Mus musculus A430005L14Rik – UPF0688 protein C1orf174 homolog [Q80WR5]

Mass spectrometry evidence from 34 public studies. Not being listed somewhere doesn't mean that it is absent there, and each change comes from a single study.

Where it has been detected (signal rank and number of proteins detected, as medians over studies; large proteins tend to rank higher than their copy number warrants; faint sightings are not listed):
* neural progenitor cells: #1700 of 6300 (1 study)
* ML-1 cells: #2400 of 7000 (1 study)
* Th17 cells: #2500 of 6000 (1 study)
* CD4+ T cells: #3100 of 7400 (3 studies, 2800 to 3700)
* peritoneal exudate cells: #2500 of 4700 (1 study)
* mast cells: #3300 of 6600 (1 study)
* peritoneal macrophages: #3400 of 6800 (1 study)
* liver: #3400 of 6500 (4 studies, 1800 to 4600)
* intestine: #3700 of 8000 (1 study)
* gastruloids: #2900 of 4400 (1 study)
* embryonic stem cells: #3100 of 4800 (4 studies, 2500 to 4900)
* pancreatic islets: #3400 of 5500 (1 study)
* blood progenitor cells: #4300 of 8300 (1 study)
* hepatoma cells: #4500 of 8600 (1 study)
* IMG microglial cells: #4400 of 7700 (2 studies, 4200 to 4600)
* lung: #5100 of 9700 (1 study)
* kidney: #4300 of 6600 (1 study)
* spleen: #5000 of 8500 (2 studies, 4600 to 5400)
* C2C12 cells: #4700 of 7200 (1 study)
* liver sinusoidal endothelial cells: #4500 of 6500 (1 study)

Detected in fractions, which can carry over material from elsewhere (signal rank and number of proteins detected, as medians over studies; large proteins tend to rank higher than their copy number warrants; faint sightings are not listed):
* C2C12 cells, nucleus: #1000 of 5800 (1 study)
* embryonic stem cells, nucleus: #1400 of 6700 (1 study)

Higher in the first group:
* midostaurin (100 nM, 24 h) vs untreated [subcellular fractions of mouse Ba/F3 cells expressing FLT3-ITD in the juxtamembrane domain]: 1.9-fold (n=3)
* FOXO inhibitor vs none, both under mTOR inhibitor for 2 days [single pre-implantation mouse embryos]: 2-fold (n=5)

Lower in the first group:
* CD3/CD28 activation for 48 h vs non-stimulated, empty vector [primary CD4+ T cells from mice transduced with an empty vector]: 1.7-fold (n=4)
* hepatocyte Tsc1 knockout with RagA GTP vs wild type [livers of adult female mice after 24 h fasting]: 1.5-fold (n=4)
* E15.5 vs E14 [neocortex lysate of CD-1 mice]: 1.6-fold (n=3)
* postnatal day 5 vs day 2 [oocytes isolated from mouse ovaries]: quantified only in P2 (n=6)

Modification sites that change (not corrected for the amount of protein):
* S180 phosphorylation (UID8408): 1 Gy X-rays vs unirradiated, 0.5 h after irradiation, in Xrcc5 (Ku80) knockout cells [Xrcc5 (Ku80) knockout mouse IB10 embryonic stem cells]: 2-fold lower (n=4)
* T119 phosphorylation (Q80WR5): ruxolitinib and EPO vs EPO alone, wild-type JAK2 [mouse Ba/F3 pro-B cells expressing JAK2]: quantified only in WT RUX+EPO (n=4)